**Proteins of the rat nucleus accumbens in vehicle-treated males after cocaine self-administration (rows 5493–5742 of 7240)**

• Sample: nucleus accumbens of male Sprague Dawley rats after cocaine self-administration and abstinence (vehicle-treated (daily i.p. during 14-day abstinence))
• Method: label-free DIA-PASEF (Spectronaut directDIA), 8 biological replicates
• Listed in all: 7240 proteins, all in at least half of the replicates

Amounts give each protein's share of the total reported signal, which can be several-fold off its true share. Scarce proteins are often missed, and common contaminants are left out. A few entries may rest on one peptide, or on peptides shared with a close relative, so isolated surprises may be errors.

Mettl3 (mRNA m(6)A methyltransferase) [F7FFC6]: 23 ppm; Fcgrt (IgG receptor FcRn large subunit p51) [P13599]: 23 ppm; Rp2 (Protein XRP2) [D3ZTJ0]: 23 ppm; Cdk5rap1 (Mitochondrial tRNA methylthiotransferase CDK5RAP1) [Q9JLH6]: 23 ppm; Sesn3 (Sestrin 3) [A0A8I6A0N4]: 23 ppm; Tmem70 (Transmembrane protein 70) [D3Z946]: 23 ppm; Commd10 (COMM domain containing 10) [Q68FS9]: 23 ppm; Nup214 (Nucleoporin 214) [D4ACK1]: 23 ppm; Smyd3 ([histone H3]-lysine(4) N-trimethyltransferase) [Q4V8B9]: 23 ppm; Serinc5 (Serine incorporator 5) [Q63175]: 23 ppm; Pusl1 (tRNA pseudouridine synthase) [A0A0G2K730]: 23 ppm; C10h17orf75 (Similar to Protein Njmu-R1) [D3ZEJ9]: 23 ppm; Cdk7 (Cyclin-dependent kinase 7) [P51952]: 23 ppm, detected in 6 of 8; Commd1 (COMM domain-containing protein 1) [F7DLW7]: 23 ppm; Tacr1 (Substance-P receptor) [P14600]: 23 ppm; Timm17a (Mitochondrial import inner membrane translocase subunit Tim17-A) [O35092]: 23 ppm; Scaf4 (SR-related CTD-associated factor 4) [A0A8L2QMU1]: 23 ppm; Mettl26 (Methyltransferase-like 26) [Q497C3]: 23 ppm; Gpr89b (G protein-coupled receptor 89B) [A0A8I6AU33]: 23 ppm; Ostm1 (Osteoclastogenesis associated transmembrane protein 1) [Q4QQU9]: 23 ppm; Usp6nl (USP6 N-terminal like) [A0A8I6A486]: 23 ppm, detected in 5 of 8.
Faxc (Failed axon connections homolog) [D3ZAT9]: 23 ppm; Stk4 (Serine/threonine-protein kinase 4) [A0A8I5ZJB8]: 23 ppm; Cnn2 (Calponin) [D3ZRX9]: 23 ppm, detected in 5 of 8; Bola3 (BolA family member 3) [D3ZT98]: 23 ppm; Dhfr (Dihydrofolate reductase) [Q920D2]: 23 ppm; Ric8a (Chaperone Ric-8A) [Q80ZG1]: 23 ppm; Abcg2 (Broad substrate specificity ATP-binding cassette transporter ABCG2) [Q80W57]: 23 ppm; Thg1l (Probable tRNA(His) guanylyltransferase) [Q5M965]: 23 ppm; Pex19 (Peroxisomal biogenesis factor 19) [A0A8I6A2A5]: 23 ppm; Serpina3m (Serine protease inhibitor A3M) [Q63556]: 23 ppm; Pltp (Phospholipid transfer protein) [A0A8I6AGE7]: 23 ppm; Nr2c2ap (Nuclear receptor 2C2-associated protein) [A0A8I6AI65]: 23 ppm; Scaf8 (SR-related CTD-associated factor 8) [A0A0G2K5M7]: 23 ppm; Mrpl41 (Large ribosomal subunit protein mL41) [Q5BJX1]: 23 ppm; Pag1 (Phosphoprotein associated with glycosphingolipid-enriched microdomains 1) [Q9JM80]: 23 ppm; Eef1akmt1 (EEF1A lysine methyltransferase 1) [A0A096MKD1]: 23 ppm; Gatad2b (GATA zinc finger domain containing 2B) [Q4V8E1]: 23 ppm; Dock7 (Dedicator of cytokinesis 7) [A0A0G2K3H2]: 23 ppm; Wrnip1 (ATPase WRNIP1) [Q8CG07]: 23 ppm; Ltbp4 (Latent transforming growth factor beta binding protein 4) [A0A0G2K588]: 23 ppm, detected in 5 of 8; Homer3 (Homer protein homolog 3) [Q9Z2X5]: 23 ppm, detected in 6 of 8.
Mcf2l (MCF.2 cell line derived transforming sequence-like) [A0A0G2KA20]: 23 ppm; Carmil3 (Capping protein, Arp2/3 and myosin-I linker protein 3) [Q5XHY1]: 23 ppm; Napepld (N-acyl-phosphatidylethanolamine-hydrolyzing phospholipase D) [Q769K2]: 23 ppm; Slco1c1 (Solute carrier organic anion transporter family member 1C1) [Q9EPZ7]: 23 ppm; Tor1aip2 (Torsin-1A-interacting protein 2) [Q6P752]: 23 ppm; Dcaf5 (DDB1 and CUL4 associated factor 5) [A0A8I6AVX6]: 23 ppm; Or12k5 (Olfactory receptor) [A0A8I5ZX92]: 23 ppm; Borcs6 (BLOC-1-related complex subunit 6) [Q66H43]: 23 ppm; Meak7 (MTOR-associated protein MEAK7) [D4A255]: 23 ppm; Rps6ka3 (non-specific serine/threonine protein kinase) [A0A8I5ZNU1]: 23 ppm; Sqstm1 (Sequestosome-1) [O08623]: 23 ppm; Gosr1 (Golgi SNAP receptor complex member 1) [Q62931]: 23 ppm; Gorasp1 (Golgi reassembly-stacking protein 1) [O35254]: 22 ppm, detected in 7 of 8; Ppil1 (Peptidyl-prolyl cis-trans isomerase) [Q4KLI4]: 22 ppm; Ctdsp1 (protein-serine/threonine phosphatase) [B1WC24]: 22 ppm; Htr1b (5-hydroxytryptamine receptor 1B) [P28564]: 22 ppm; Mrpl45 (Large ribosomal subunit protein mL45) [D4A104]: 22 ppm; Elac1 (ElaC ribonuclease Z 1) [D3ZB91]: 22 ppm; Tnfrsf21 (Tumor necrosis factor receptor superfamily member 21) [D3ZF92]: 22 ppm; Ano10 (Anoctamin) [A0A8I5ZUI2]: 22 ppm; Klhl5 (Kelch-like family member 5) [A0A8I6AAT7]: 22 ppm.
Plekhg5 (Pleckstrin homology domain-containing family G member 5) [Q6RFZ7]: 22 ppm; Commd4 (COMM domain containing 4) [A0A0G2K6N9]: 22 ppm; Ubac1 (Ubiquitin-associated domain-containing protein 1) [Q5XIR9]: 22 ppm; Selenos (Selenoprotein S) [A0A0G2JSM1]: 22 ppm; Txlna (Taxilin alpha) [B2GV14]: 22 ppm; Paxbp1 (PAX3 and PAX7 binding protein 1) [D4A8C8]: 22 ppm; Tamalin (General receptor for phosphoinositides 1-associated scaffold protein) [Q8R4T5]: 22 ppm; Sepsecs (O-phosphoseryl-tRNA(Sec) selenium transferase) [A6IJH3]: 22 ppm; Dnajc8 (DnaJ homolog subfamily C member 8) [Q642C0]: 22 ppm; Gatm (Glycine amidinotransferase, mitochondrial) [P50442]: 22 ppm; Dhps (Deoxyhypusine synthase) [Q6AY53]: 22 ppm; Rab3ip (Rab-3A-interacting protein) [Q62739]: 22 ppm; Itpr2 (Inositol 1,4,5-trisphosphate receptor) [A0A8I5Y6K8]: 22 ppm; Lsm1 (U6 snRNA-associated Sm-like protein LSm1) [A0A8I6GHU0]: 22 ppm; Kcnj11 (ATP-sensitive inward rectifier potassium channel 11) [P70673]: 22 ppm; Rab27a (Ras-related protein Rab-27A) [P23640]: 22 ppm; Bscl2 (Seipin) [A0A8I5Y6M7]: 22 ppm; Nat8f4 (N-acetyltransferase 8 (GCN5-related) family member 4) [M0RDW3]: 22 ppm; Slc39a7 (Zinc transporter SLC39A7) [Q6MGB4]: 22 ppm; Shroom3 (Shroom family member 3) [A0A8I5XVY8]: 22 ppm; Gtf2f1 (General transcription factor IIF subunit 1) [Q6AY96]: 22 ppm.
Megf8 (Multiple epidermal growth factor-like domains protein 8) [Q9QYP0]: 22 ppm; Map3k5 (mitogen-activated protein kinase kinase kinase) [A0A8I6A280]: 22 ppm; Hsd11b1 (11-beta-hydroxysteroid dehydrogenase 1) [P16232]: 22 ppm; Fcsk (Fucose kinase) [A0A0G2JVI4]: 22 ppm; Ylpm1 (YLP motif containing 1) [A0A0G2JYQ3]: 22 ppm; Rpap3 (RNA polymerase II-associated protein 3) [Q68FQ7]: 22 ppm; Rerg (small monomeric GTPase) [A0A8I5ZRS4]: 22 ppm; Zc3h14 (Zinc finger CCCH domain-containing protein 14) [Q7TMD5]: 22 ppm; Pcdhac2 (Cadherin-related neuronal receptor c2) [Q767H7]: 22 ppm; Psme3ip1 (Proteasome activator subunit 3 interacting protein 1) [F7EUG6]: 22 ppm; Cox15 (Cytochrome c oxidase assembly homolog COX15) [D4A414]: 22 ppm; Nadk (NAD(+) kinase) [A0A8I5ZN64]: 22 ppm, detected in 7 of 8; Palld (Palladin-like 1) [A0A8I5ZQM3]: 22 ppm; Cd2bp2 (Cd2 (cytoplasmic tail) binding protein 2) [B4F786]: 22 ppm; Tmem186 (Transmembrane protein 186) [Q4KLZ1]: 22 ppm; Gtf2a2 (Transcription initiation factor IIA subunit 2) [O08950]: 22 ppm; Rars2 (arginine--tRNA ligase) [F7FFR1]: 22 ppm; Cdk5r2 (Cyclin-dependent kinase 5 activator) [F1M491]: 22 ppm; Arnt2 (Aryl hydrocarbon receptor nuclear translocator 2) [Q78E60]: 22 ppm; Rpa2 (Replication protein A 32 kDa subunit) [Q63528]: 22 ppm; Entpd5 (Ectonucleoside triphosphate diphosphohydrolase 5) [Q6P6S9]: 22 ppm.
Rgcc (Regulator of cell cycle RGCC) [Q9Z2P4]: 22 ppm, detected in 7 of 8; Robo2 (Roundabout guidance receptor 2) [A0A0G2JZA1]: 22 ppm; Gan (Gigaxonin) [D3ZRI9]: 22 ppm; Cyb5d2 (Neuferricin) [Q6AY62]: 22 ppm; Retsat (All-trans-retinol 13,14-reductase) [A0A8I6A1R3]: 22 ppm; Ankrd34b (Ankyrin repeat domain 34B) [D3ZKP1]: 22 ppm; Dgat1 (O-acyltransferase) [A0A8I6AI97]: 22 ppm; Mvk (Mevalonate kinase) [P17256]: 22 ppm; Mtif2 (Translation initiation factor IF-2, mitochondrial) [Q68FQ5]: 22 ppm; Wasf2 (Wiskott-Aldrich syndrome protein family member) [Q5FWU0]: 22 ppm; Mtss1 (MTSS I-BAR domain containing 1) [A0A0G2K2D5]: 22 ppm; Pbp2 (Phosphatidylethanolamine binding protein 2) [M0RB80]: 22 ppm; Pmvk (Phosphomevalonate kinase) [A0A8I5ZXC1]: 22 ppm; Rabl3 (Rab-like protein 3) [A0A8I6A072]: 22 ppm; Actb (Actin, beta) [A0A8I6G8Y4]: 22 ppm; Mapk14 (Mitogen-activated protein kinase 14) [P70618]: 22 ppm; Rsl1d1 (Ribosomal L1 domain containing 1) [A0A0G2JY68]: 22 ppm; Unc119b (Unc-119 lipid binding chaperone B) [A0A0G2K351]: 22 ppm; Gemin5 (Gem (nuclear organelle) associated protein 5) [D3ZGD0]: 22 ppm; Cx3cl1 (Fractalkine) [O55145]: 22 ppm; P16391 (RT1 class I histocompatibility antigen, AA alpha chain): 22 ppm.
Radil (Rap associating with DIL domain) [A0A8I5ZWZ1]: 22 ppm; Gabra5 (Gamma-aminobutyric acid receptor subunit alpha-5) [P19969]: 22 ppm; Rpusd2 (RNA pseudouridine synthase domain containing 2) [D4ACD4]: 22 ppm; Celf2 (CUGBP Elav-like family member 2) [A0A8I5ZWW9]: 22 ppm; Dpf1 (Zinc finger protein neuro-d4) [P56163]: 22 ppm; Arpc1b (Actin-related protein 2/3 complex subunit 1B) [O88656]: 22 ppm; Unc80 (Unc-80 homolog, NALCN channel complex subunit) [A0A0G2JU17]: 22 ppm; Lrfn1 (Leucine-rich repeat and fibronectin type III domain-containing protein 1) [P0C7J6]: 22 ppm; Cog7 (Conserved oligomeric Golgi complex subunit 7) [Q3T1G7]: 22 ppm; Aup1 (Lipid droplet-regulating VLDL assembly factor AUP1) [A1L134]: 22 ppm; Slc35f6 (Solute carrier family 35 member F6) [Q5RKH7]: 22 ppm; Slc2a5 (Solute carrier family 2, facilitated glucose transporter member 5) [P43427]: 22 ppm; Entrep2 (Endosomal transmembrane epsin interactor 2) [F1LTM7]: 22 ppm; Mrps33 (Small ribosomal subunit protein mS33) [Q0ZFS4]: 22 ppm; Ppif (Peptidyl-prolyl cis-trans isomerase F, mitochondrial) [P29117]: 22 ppm; Amot (Angiomotin) [A0A0G2JX94]: 22 ppm; Vldlr (Very low-density lipoprotein receptor) [P98166]: 22 ppm; Setd6 (N-lysine methyltransferase SETD6) [D3ZSK5]: 22 ppm; Mrpl32 (Large ribosomal subunit protein bL32m) [D4AEG6]: 22 ppm; Pcdha3 (Cadherin-related neuronal receptor 3) [Q767I9]: 22 ppm; Hmbs (Porphobilinogen deaminase) [P19356]: 22 ppm.
Tlnrd1 (Talin rod domain containing 1) [Q5BJV3]: 22 ppm; Irf2bpl (Probable E3 ubiquitin-protein ligase IRF2BPL) [Q5EIC4]: 22 ppm; Kcnt2 (Potassium sodium-activated channel subfamily T member 2) [A0A0G2K0H1]: 22 ppm; Tecpr2 (Tectonin beta-propeller repeat containing 2) [D4A6U4]: 22 ppm; Crocc2 (Ciliary rootlet coiled-coil, rootletin family member 2) [A0A8I6ABS7]: 22 ppm; Ciao1 (Probable cytosolic iron-sulfur protein assembly protein CIAO1) [Q5M7T1]: 22 ppm; Tubgcp3 (Tubulin, gamma complex associated protein 3) [A0A0G2JUU7]: 22 ppm; F13a1 (protein-glutamine gamma-glutamyltransferase) [G3V811]: 22 ppm; Syt13 (Synaptotagmin-13) [Q925B5]: 22 ppm; Stard3nl (STARD3 N-terminal like) [A0A0G2JT75]: 22 ppm; Ythdc1 (YTH domain-containing protein 1) [Q9QY02]: 22 ppm; Arhgef17 (Rho guanine nucleotide exchange factor 17) [A0A0G2JXT9]: 22 ppm; Slc29a1 (Equilibrative nucleoside transporter 1) [O54698]: 22 ppm; Pard6a (Partitioning defective 6 homolog alpha) [Q6B4M5]: 22 ppm; Adcy8 (Adenylate cyclase type 8) [P40146]: 22 ppm; Gbf1 (Golgi brefeldin A resistant guanine nucleotide exchange factor 1) [F1M8X9]: 22 ppm; Nxf1 (Nuclear RNA export factor 1) [A0A8I5ZVD9]: 22 ppm; Plaat3 (Phospholipase A and acyltransferase 3) [P53817]: 22 ppm; Cavin2 (Caveolae-associated protein 2) [Q66H98]: 22 ppm; Tubgcp4 (Gamma-tubulin complex component) [A0A8I6GK03]: 22 ppm; Epb42 (Erythrocyte membrane protein band 4.2) [A6HPL9]: 22 ppm.
Trmt1 (tRNA (guanine(26)-N(2))-dimethyltransferase) [A0A140UHW6]: 22 ppm; Map2k7 (Dual specificity mitogen-activated protein kinase kinase 7) [Q4KSH7]: 21 ppm; Septin14 (Septin) [A0A1W2Q660]: 21 ppm; Insyn1 (Inhibitory synaptic factor 1) [B0BN13]: 21 ppm; Ercc1 (ERCC excision repair 1, endonuclease non-catalytic subunit) [D3ZAQ9]: 21 ppm; Rtl8a (Protein LDOC1) [Q3KR52]: 21 ppm; Slc38a1 (Sodium-coupled neutral amino acid symporter 1) [Q9JM15]: 21 ppm; Tmem165 (Putative divalent cation/proton antiporter TMEM165) [Q4V899]: 21 ppm; Dact3 (Dishevelled-binding antagonist of beta-catenin 3) [M0R4J7]: 21 ppm; Mrpl14 (Large ribosomal subunit protein uL14m) [Q7M0E7]: 21 ppm; Smn1 (Survival motor neuron protein) [O35876]: 21 ppm; Aplp2 (Amyloid beta precursor like protein 2) [P15943]: 21 ppm; Yme1l1 (ATP-dependent zinc metalloprotease YME1L1) [Q925S8]: 21 ppm; Kcnh1 (Voltage-gated delayed rectifier potassium channel KCNH1) [Q63472]: 21 ppm; Bgn (Biglycan) [P47853]: 21 ppm; Irgm (Immunity-related GTPase family M protein) [Q6AYC2]: 21 ppm; Spryd7 (SPRY domain-containing protein 7) [Q5M7T2]: 21 ppm; Adh6a (Alcohol dehydrogenase 6A (class V)) [D3ZT84]: 21 ppm, detected in 5 of 8; Degs1 (Sphingolipid delta(4)-desaturase DES1) [Q5XIF5]: 21 ppm; Sipa1l3 (Signal-induced proliferation-associated 1 like 3) [F1LYG2]: 21 ppm; Pcyt1a (Choline-phosphate cytidylyltransferase A) [P19836]: 21 ppm.
Crtc2 (CREB-regulated transcription coactivator 2) [Q3LRZ1]: 21 ppm; Elmod2 (ELMO domain containing 2) [D3ZNV6]: 21 ppm; Gpaa1 (Glycosylphosphatidylinositol anchor attachment 1) [A0A8I6A119]: 21 ppm; Exosc4 (Exosome component 4) [D4A4Y0]: 21 ppm; Tanc1 (Protein TANC1) [Q6F6B3]: 21 ppm; Tle3 (Transducin-like enhancer protein 3) [Q9JIT3]: 21 ppm; Kcnj3 (G protein-activated inward rectifier potassium channel 1) [P63251]: 21 ppm, detected in 6 of 8; Nubp2 (Cytosolic Fe-S cluster assembly factor NUBP2) [Q68FS1]: 21 ppm; Golt1b (Golgi transport 1B) [A0A0G2JXC0]: 21 ppm; Pex26 (Peroxisomal biogenesis factor 26) [A6ILB8]: 21 ppm; Flrt3 (Leucine-rich repeat transmembrane protein FLRT3) [B1H234]: 21 ppm; Fxyd6 (FXYD domain-containing ion transport regulator) [A0A8L2QBK8]: 21 ppm; Arhgef10 (Rho guanine nucleotide exchange factor 10) [A0A8I6A0S7]: 21 ppm; Dph2 (2-(3-amino-3-carboxypropyl)histidine synthase subunit 2) [Q568Y2]: 21 ppm; Borcs7 (BLOC-1-related complex subunit 7) [A0A8I5ZM67]: 21 ppm; Mospd2 (Motile sperm domain containing 2) [A0A0G2K8D1]: 21 ppm; Atp11b (Phospholipid-transporting ATPase) [A0A8I5ZQT8]: 21 ppm; Armh3 (Armadillo-like helical domain containing 3) [A0A8I5ZM80]: 21 ppm; Ddx23 (RNA helicase) [G3V9M1]: 21 ppm; Myo5b (Myosin Vb) [A0A0G2K318]: 21 ppm, detected in 7 of 8; Limk1 (LIM domain kinase 1) [P53669]: 21 ppm.
Adam15 (Disintegrin and metalloproteinase domain-containing protein 15) [Q9QYV0]: 21 ppm; Ankrd50 (Ankyrin repeat domain containing 50) [F1LWB9]: 21 ppm; Tex2 (Testis expressed 2) [G3V9L1]: 21 ppm; Aff4 (ALF transcription elongation factor 4) [A0A8I6GE44]: 21 ppm; Coro6 (Coronin) [A0A8L2RAN5]: 21 ppm; Atp6v0e2 (V-type proton ATPase subunit e 2) [Q5EB76]: 21 ppm; Sema6a (Semaphorin 6A) [A0A8I5ZYF8]: 21 ppm, detected in 7 of 8; Itgb2 (Integrin beta) [B2RYB8]: 21 ppm; Grb14 (Growth factor receptor-bound protein 14) [O88900]: 21 ppm; Paqr4 (Progestin and adipoQ receptor family member 4) [Q568Z3]: 21 ppm; Gtf2e1 (General transcription factor IIE subunit 1) [G3V992]: 21 ppm; Ahctf1 (AT hook containing transcription factor 1) [A0A0G2K160]: 21 ppm; Nat2 (arylamine N-acetyltransferase) [A0A8I5ZLT4]: 21 ppm; Fip1l1 (Pre-mRNA 3'-end-processing factor FIP1) [Q5U317]: 21 ppm; Adck5 (AarF domain containing kinase 5) [G3V9I7]: 21 ppm; Aga (N(4)-(Beta-N-acetylglucosaminyl)-L-asparaginase) [P30919]: 21 ppm; Speg (Striated muscle-specific serine/threonine-protein kinase) [Q63638]: 21 ppm; Nbeal1 (Neurobeachin-like 1) [A0A8I5ZZR5]: 21 ppm, detected in 6 of 8; Stambpl1 (STAM binding protein-like 1) [A0A8I5ZXJ2]: 21 ppm; Pmch (Pro-MCH) [P14200]: 21 ppm; Scamp2 (Secretory carrier-associated membrane protein) [A0A8I6GL39]: 21 ppm.
Acap3 (Arf-GAP with coiled-coil, ANK repeat and PH domain-containing protein) [A0A8I6A5L6]: 21 ppm; Mul1 (RING-type E3 ubiquitin transferase) [D4A1H7]: 21 ppm; Il1rapl1 (Interleukin-1 receptor accessory protein-like 1) [A0A096MJW6]: 21 ppm; Yif1b (Protein YIF1B) [Q6PEC3]: 21 ppm; Nrp1 (Neuropilin-1) [Q9QWJ9]: 21 ppm; Enpp1 (Ectonucleotide pyrophosphatase/phosphodiesterase family member 1) [Q924C3]: 21 ppm; Adck1 (AarF domain-containing protein kinase 1) [A0A8I5Y874]: 21 ppm; Rfx1 (Regulatory factor X1) [A0A8I5XWQ1]: 21 ppm; Lzts1 (Leucine zipper putative tumor suppressor 1) [Q8CFC9]: 21 ppm; AABR07054232.1 (Cystatin domain-containing protein) [A0A8I6A4U5]: 21 ppm, detected in 6 of 8; Myadml2 (Myeloid-associated differentiation marker-like protein 2) [B2RZ87]: 21 ppm; Fmc1 (Protein FMC1 homolog) [Q4G012]: 21 ppm; Dhx36 (ATP-dependent DNA/RNA helicase DHX36) [D4A2Z8]: 21 ppm; Prex1 (Phosphatidylinositol-3,4,5-trisphosphate-dependent Rac exchange factor 1) [A0A8I6GLR6]: 21 ppm; Golga5 (Golgin subfamily A member 5) [Q3ZU82]: 21 ppm; Os9 (Protein OS-9) [Q5RKH6]: 21 ppm; Pdzd11 (PDZ domain-containing protein 11) [A0A8I6A9Z8]: 21 ppm; Mrps21 (Mitochondrial ribosomal protein S21) [B2RYT0]: 21 ppm; Ankrd13a (Ankyrin repeat domain 13a) [A0A8I5ZL63]: 21 ppm.